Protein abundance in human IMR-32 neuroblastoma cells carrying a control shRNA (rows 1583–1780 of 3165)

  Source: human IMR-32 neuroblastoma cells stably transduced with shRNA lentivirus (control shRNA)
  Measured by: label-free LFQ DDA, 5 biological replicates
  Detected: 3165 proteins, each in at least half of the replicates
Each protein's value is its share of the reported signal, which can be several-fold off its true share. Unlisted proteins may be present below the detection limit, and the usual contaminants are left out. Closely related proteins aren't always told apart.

Transmembrane emp24 domain-containing protein 5 (TMED5) [Q9Y3A6]: 99 ppm; Interferon-inducible double-stranded RNA-dependent protein kinase activator A (PRKRA) [O75569]: 98 ppm; Phosphatidylserine lipase ABHD16A (ABHD16A) [O95870]: 98 ppm; Serine/threonine-protein kinase VRK1 (VRK1) [A0A7P0TAA6]: 98 ppm; DNA-directed RNA polymerase I subunit RPA1 (POLR1A) [O95602]: 98 ppm; Forkhead box protein K2 (FOXK2) [Q01167]: 98 ppm; Monofunctional C1-tetrahydrofolate synthase, mitochondrial (MTHFD1L) [Q6UB35]: 98 ppm; MICOS complex subunit MIC19 (CHCHD3) [Q9NX63]: 98 ppm; Large ribosomal subunit protein uL14m (MRPL14) [Q6P1L8]: 98 ppm; Core-binding factor subunit beta (CBFB) [Q13951]: 98 ppm; E3 ubiquitin-protein ligase RING2 (RNF2) [Q99496]: 98 ppm.
Large proline-rich protein BAG6 (BAG6) [P46379]: 97 ppm; COP9 signalosome complex subunit 8 (COPS8) [Q99627]: 97 ppm; Syntaxin-12 (STX12) [Q86Y82]: 97 ppm; ELMO domain-containing protein 2 (ELMOD2) [Q8IZ81]: 97 ppm; plus-end-directed kinesin ATPase (KIF1A) [A0A3B3ITW6]: 97 ppm; Cullin-2 (CUL2) [Q13617]: 97 ppm; Zinc phosphodiesterase ELAC protein 2 (ELAC2) [Q9BQ52]: 97 ppm; Phosphatidylinositol 4-kinase type 2-alpha (PI4K2A) [Q9BTU6]: 97 ppm; COP9 signalosome complex subunit 4 (COPS4) [Q9BT78]: 97 ppm; Ribonuclease H2 subunit C (RNASEH2C) [Q8TDP1]: 97 ppm; 5-hydroxymethyl-dUMP N-hydrolase (DNPH1) [O43598]: 97 ppm.
Microtubule-associated protein 1A (MAP1A) [P78559]: 97 ppm; Cyclin-dependent kinase 2 (CDK2) [P24941]: 97 ppm; Nicotinamide phosphoribosyltransferase (NAMPT) [P43490]: 96 ppm; DNA-directed RNA polymerase II subunit RPB2 (POLR2B) [P30876]: 96 ppm; Protein SON (SON) [P18583]: 96 ppm; Glutaryl-CoA dehydrogenase, mitochondrial (GCDH) [Q92947]: 96 ppm; Isocitrate dehydrogenase [NAD] subunit alpha, mitochondrial (IDH3A) [P50213]: 96 ppm; V-type proton ATPase subunit d 1 (ATP6V0D1) [P61421]: 96 ppm; Histone-lysine N-methyltransferase SETD2 (SETD2) [Q9BYW2]: 96 ppm; Large ribosomal subunit protein mL49 (MRPL49) [Q13405]: 96 ppm; La-related protein 4 (LARP4) [Q71RC2]: 96 ppm.
Proteasome assembly chaperone 1 (PSMG1) [O95456]: 96 ppm; Cell division cycle protein 27 homolog (CDC27) [P30260]: 96 ppm; Transmembrane protein 205 (TMEM205) [Q6UW68]: 96 ppm; Pleiotropic regulator 1 (PLRG1) [O43660]: 96 ppm; GrpE protein homolog 1, mitochondrial (GRPEL1) [Q9HAV7]: 96 ppm; Cysteine--tRNA ligase, cytoplasmic (CARS1) [P49589]: 95 ppm; Alkyldihydroxyacetonephosphate synthase, peroxisomal (AGPS) [O00116]: 95 ppm; Glutaredoxin-related protein 5, mitochondrial (GLRX5) [Q86SX6]: 95 ppm; Polypeptide N-acetylgalactosaminyltransferase 2 (GALNT2) [Q10471]: 95 ppm; Polymerase delta-interacting protein 2 (POLDIP2) [Q9Y2S7]: 95 ppm; Pogo transposable element with ZNF domain (POGZ) [Q7Z3K3]: 95 ppm.
Protein phosphatase 1A (PPM1A) [P35813]: 95 ppm; Signal transducing adapter molecule 1 (STAM) [Q92783]: 95 ppm; Sodium/potassium-transporting ATPase subunit beta-3 (ATP1B3) [P54709]: 95 ppm; Electron transfer flavoprotein subunit beta (ETFB) [P38117]: 95 ppm; SRSF protein kinase 1 (SRPK1) [Q96SB4]: 95 ppm; Rab GTPase-binding effector protein 1 (RABEP1) [Q15276]: 95 ppm; Haloacid dehalogenase-like hydrolase domain-containing protein 2 (HDHD2) [Q9H0R4]: 95 ppm; Prolyl 3-hydroxylase OGFOD1 (OGFOD1) [Q8N543]: 94 ppm; Ragulator complex protein LAMTOR1 (LAMTOR1) [Q6IAA8]: 94 ppm; Pachytene checkpoint protein 2 homolog (TRIP13) [Q15645]: 94 ppm; H/ACA ribonucleoprotein complex subunit 3 (NOP10) [Q9NPE3]: 94 ppm.
Myeloid-derived growth factor (MYDGF) [Q969H8]: 94 ppm; NADH dehydrogenase [ubiquinone] iron-sulfur protein 8, mitochondrial (NDUFS8) [O00217]: 94 ppm; Phosphorylated adapter RNA export protein (PHAX) [Q9H814]: 94 ppm; Apoptosis-inducing factor 3 (AIFM3) [Q96NN9]: 94 ppm; Protein PBDC1 (PBDC1) [Q9BVG4]: 94 ppm; Large ribosomal subunit protein uL3m (MRPL3) [P09001]: 94 ppm; Mannose-1-phosphate guanylyltransferase regulatory subunit alpha (GMPPA) [Q96IJ6]: 94 ppm; Ribosomal oxygenase 2 (RIOX2) [Q8IUF8]: 94 ppm; Neurabin-2 (PPP1R9B) [Q96SB3]: 94 ppm; DNA mismatch repair protein Msh6 (MSH6) [P52701]: 94 ppm; Nuclear receptor coactivator 5 (NCOA5) [Q9HCD5]: 93 ppm.
Dynactin subunit 1 (DCTN1) [Q14203]: 93 ppm; Caspase-3 (CASP3) [P42574]: 93 ppm; Ribosomal RNA processing protein 1 homolog B (RRP1B) [Q14684]: 93 ppm; Transmembrane 9 superfamily member 4 (TM9SF4) [Q92544]: 93 ppm; 3-mercaptopyruvate sulfurtransferase (MPST) [P25325]: 93 ppm; Transcription and mRNA export factor ENY2 (ENY2) [Q9NPA8]: 93 ppm; Coronin-7 (CORO7) [P57737]: 93 ppm; NADH dehydrogenase [ubiquinone] flavoprotein 2, mitochondrial (NDUFV2) [P19404]: 92 ppm; Integrator complex subunit 3 (INTS3) [Q68E01]: 92 ppm; Growth factor receptor-bound protein 2 (GRB2) [P62993]: 92 ppm; Calcium homeostasis endoplasmic reticulum protein (CHERP) [Q8IWX8]: 92 ppm.
Biliverdin reductase A (BLVRA) [P53004]: 92 ppm; Oxysterol-binding protein-related protein 8 (OSBPL8) [Q9BZF1]: 92 ppm; Glypican-6 (GPC6) [Q9Y625]: 92 ppm; Golgi integral membrane protein 4 (GOLIM4) [O00461]: 92 ppm; Dynein axonemal heavy chain 8 (DNAH8) [Q96JB1]: 92 ppm; Plectin (PLEC) [Q15149]: 92 ppm; GTP:AMP phosphotransferase AK3, mitochondrial (AK3) [Q9UIJ7]: 92 ppm; Ran GTPase-activating protein 1 (RANGAP1) [P46060]: 92 ppm; BRO1 domain-containing protein BROX (BROX) [Q5VW32]: 92 ppm; Proto-oncogene tyrosine-protein kinase Src (SRC) [P12931]: 92 ppm; Paralemmin-1 (PALM) [O75781]: 92 ppm.
Anoctamin-6 (ANO6) [Q4KMQ2]: 92 ppm; Cathepsin E (CTSE) [P14091]: 91 ppm; Mannosyl-oligosaccharide glucosidase (MOGS) [Q13724]: 91 ppm; Nucleoporin NUP35 (NUP35) [Q8NFH5]: 91 ppm; Protein transport protein Sec61 subunit alpha isoform 1 (SEC61A1) [P61619]: 91 ppm; Protein FAM50A (FAM50A) [Q14320]: 91 ppm; SPAG9 [A0A087X2D8]: 91 ppm; DnaJ homolog subfamily B member 11 (DNAJB11) [Q9UBS4]: 91 ppm; GTP-binding protein 1 (GTPBP1) [O00178]: 91 ppm; Zyxin (ZYX) [Q15942]: 91 ppm; Large ribosomal subunit protein mL62 (MRPL58) [Q14197]: 91 ppm.
Catenin delta-1 (CTNND1) [O60716]: 91 ppm; Tyrosine-protein phosphatase non-receptor type 1 (PTPN1) [P18031]: 91 ppm; Neudesin (NENF) [Q9UMX5]: 91 ppm; Retinol dehydrogenase 11 (RDH11) [Q8TC12]: 91 ppm; Cytosolic 10-formyltetrahydrofolate dehydrogenase (ALDH1L1) [O75891]: 91 ppm; 5'-3' exonuclease PLD3 (PLD3) [Q8IV08]: 91 ppm; CCR4-NOT transcription complex subunit 1 (CNOT1) [A5YKK6]: 91 ppm; Ubiquitin recognition factor in ER-associated degradation protein 1 (UFD1) [Q92890]: 91 ppm; NADH dehydrogenase [ubiquinone] 1 alpha subcomplex assembly factor 3 (NDUFAF3) [Q9BU61]: 91 ppm; Mitochondrial adenyl nucleotide antiporter SLC25A24 (SLC25A24) [Q6NUK1]: 91 ppm; Very-long-chain enoyl-CoA reductase (TECR) [Q9NZ01]: 90 ppm.
Deoxyhypusine hydroxylase (DOHH) [Q9BU89]: 90 ppm; Ras GTPase-activating-like protein IQGAP1 (IQGAP1) [P46940]: 90 ppm; Transmembrane emp24 domain-containing protein 1 (TMED1) [Q13445]: 90 ppm; Cyclin-dependent kinases regulatory subunit 1 (CKS1B) [P61024]: 90 ppm; mRNA cap guanine-N(7) methyltransferase (RNMT) [O43148]: 90 ppm; Formin-binding protein 1-like (FNBP1L) [Q5T0N5]: 90 ppm; Ribonuclease H2 subunit B (RNASEH2B) [Q5TBB1]: 90 ppm; Thy-1 membrane glycoprotein (THY1) [P04216]: 90 ppm; RNA cytidine acetyltransferase (NAT10) [Q9H0A0]: 90 ppm; Enhancer of mRNA-decapping protein 4 (EDC4) [Q6P2E9]: 90 ppm; Cysteine-rich protein 2 (CRIP2) [P52943]: 90 ppm.
Glycerol-3-phosphate dehydrogenase, mitochondrial (GPD2) [P43304]: 90 ppm; RNA-binding protein 28 (RBM28) [Q9NW13]: 90 ppm; Peptidyl-tRNA hydrolase 2, mitochondrial (PTRH2) [Q9Y3E5]: 89 ppm; Mitochondrial antiviral-signaling protein (MAVS) [Q7Z434]: 89 ppm; Transport and Golgi organization protein 1 homolog (MIA3) [Q5JRA6]: 89 ppm; Testis-expressed protein 10 (TEX10) [Q9NXF1]: 89 ppm; Large ribosomal subunit protein uL29 (RPL35) [P42766]: 89 ppm; Protein LYRIC (MTDH) [Q86UE4]: 89 ppm; Bystin (BYSL) [Q13895]: 89 ppm; Uncharacterized protein C11orf98 (C11orf98) [E9PRG8]: 89 ppm; Large ribosomal subunit protein mL45 (MRPL45) [Q9BRJ2]: 89 ppm.
DNA repair protein XRCC1 (XRCC1) [P18887]: 89 ppm; Dynamin-like GTPase OPA1, mitochondrial (OPA1) [O60313]: 89 ppm; Mitochondrial carrier homolog 1 (MTCH1) [Q9NZJ7]: 89 ppm; Paired amphipathic helix protein Sin3a (SIN3A) [Q96ST3]: 89 ppm; Ubiquitin-conjugating enzyme E2 Z (UBE2Z) [Q9H832]: 89 ppm; Probable ATP-dependent RNA helicase DDX52 (DDX52) [Q9Y2R4]: 89 ppm; DNA mismatch repair protein Msh3 (MSH3) [P20585]: 89 ppm; RNA-binding protein 12 (RBM12) [Q9NTZ6]: 89 ppm; BRCA2 and CDKN1A-interacting protein (BCCIP) [Q9P287]: 89 ppm; Mitochondrial genome maintenance exonuclease 1 (MGME1) [Q9BQP7]: 89 ppm; Chronophin (PDXP) [Q96GD0]: 88 ppm.
Squalene synthase (FDFT1) [P37268]: 88 ppm; Peroxisomal acyl-coenzyme A oxidase 1 (ACOX1) [Q15067]: 88 ppm; Serine/threonine-protein phosphatase 5 (PPP5C) [P53041]: 88 ppm; Proline-, glutamic acid- and leucine-rich protein 1 (PELP1) [C9JFV4]: 88 ppm; FAS-associated factor 1 (FAF1) [Q9UNN5]: 88 ppm; Elongator complex protein 2 (ELP2) [Q6IA86]: 88 ppm; Large ribosomal subunit protein uL11m (MRPL11) [Q9Y3B7]: 88 ppm; Tripeptidyl-peptidase 2 (TPP2) [P29144]: 88 ppm; SR-related and CTD-associated factor 8 (SCAF8) [Q9UPN6]: 88 ppm; Protein RRP5 homolog (PDCD11) [Q14690]: 87 ppm; Golgi reassembly-stacking protein 2 (GORASP2) [Q9H8Y8]: 87 ppm.
Calcium-binding protein 39 (CAB39) [Q9Y376]: 87 ppm; Pre-mRNA-processing factor 40 homolog A (PRPF40A) [O75400]: 87 ppm; Histidine--tRNA ligase, mitochondrial (HARS2) [P49590]: 87 ppm; Splicing regulator ARVCF (ARVCF) [O00192]: 87 ppm; Succinate--CoA ligase [ADP-forming] subunit beta, mitochondrial (SUCLA2) [Q9P2R7]: 87 ppm; Lanosterol synthase (LSS) [P48449]: 87 ppm; Aspartyl/asparaginyl beta-hydroxylase (ASPH) [Q12797]: 87 ppm; Spermidine synthase (SRM) [P19623]: 87 ppm; Ubiquitin-conjugating enzyme E2 G2 (UBE2G2) [P60604]: 87 ppm; Microtubule-associated protein tau (MAPT) [P10636]: 87 ppm; Heat shock 70 kDa protein 13 (HSPA13) [P48723]: 87 ppm.
Histone chaperone ASF1A (ASF1A) [Q9Y294]: 87 ppm; Ras-related protein Rab-8A (RAB8A) [P61006]: 87 ppm; Regulator of nonsense transcripts 1 (UPF1) [Q92900]: 87 ppm; ATP-binding cassette sub-family F member 3 (ABCF3) [Q9NUQ8]: 87 ppm; Transcription elongation factor SPT4 (SUPT4H1) [P63272]: 86 ppm; Dual specificity mitogen-activated protein kinase kinase 2 (MAP2K2) [P36507]: 86 ppm; Transcriptional repressor p66-beta (GATAD2B) [Q8WXI9]: 86 ppm; Large ribosomal subunit protein mL46 (MRPL46) [Q9H2W6]: 86 ppm; Myc-associated zinc finger protein (MAZ) [P56270]: 86 ppm; Peptidyl-prolyl cis-trans isomerase FKBP9 (FKBP9) [O95302]: 86 ppm; ATP synthase F(0) complex subunit e, mitochondrial (ATP5ME) [P56385]: 86 ppm.
DnaJ homolog subfamily B member 1 (DNAJB1) [P25685]: 85 ppm; THO complex subunit 3 (THOC3) [Q96J01]: 85 ppm; Fatty acid CoA ligase Acsl3 (ACSL3) [O95573]: 85 ppm; Replication factor C subunit 5 (RFC5) [P40937]: 85 ppm; Pre-mRNA-splicing factor 38A (PRPF38A) [Q8NAV1]: 85 ppm; Survival of motor neuron-related-splicing factor 30 (SMNDC1) [O75940]: 85 ppm; NudC domain-containing protein 3 (NUDCD3) [Q8IVD9]: 85 ppm; Bromodomain-containing protein 2 (BRD2) [P25440]: 85 ppm; U4/U6.U5 tri-snRNP-associated protein 1 (SART1) [O43290]: 85 ppm; Fragile X mental retardation 1, isoform CRA_e (FMR1) [G3V0J0]: 85 ppm; Sorting nexin-2 (SNX2) [O60749]: 85 ppm.
ADP-ribosylation factor 5 (ARF5) [P84085]: 84 ppm; Transcriptional repressor CTCF (CTCF) [P49711]: 84 ppm; Mitochondrial fission factor (MFF) [Q9GZY8]: 84 ppm; Serine/threonine-protein phosphatase 2A activator (PTPA) [Q15257]: 84 ppm; Cell adhesion molecule 1 (CADM1) [Q9BY67]: 84 ppm; Inactive C-alpha-formylglycine-generating enzyme 2 (SUMF2) [Q8NBJ7]: 84 ppm; Nucleolar complex protein 4 homolog (NOC4L) [Q9BVI4]: 84 ppm; SAFB-like transcription modulator (SLTM) [Q9NWH9]: 84 ppm; Calpastatin (CAST) [P20810]: 84 ppm; Asparaginyl-tRNA synthetase (NARS2) [Q96I59]: 84 ppm; ATP-dependent RNA helicase DHX30 (DHX30) [Q7L2E3]: 84 ppm.